# Zea mays LOC100193260 – GTP-binding nuclear protein [B4G1P4]

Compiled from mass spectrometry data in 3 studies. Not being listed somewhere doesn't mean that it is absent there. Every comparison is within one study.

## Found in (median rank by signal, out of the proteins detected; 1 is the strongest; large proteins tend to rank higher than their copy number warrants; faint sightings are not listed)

* root (Zea mays with Herbaspirillum seropedicae)	#88 of 1000 (1 study)
* leaf	#420 of 1700 (1 study)
* embryo	#490 of 1700 (1 study)
* callus	#450 of 1400 (1 study)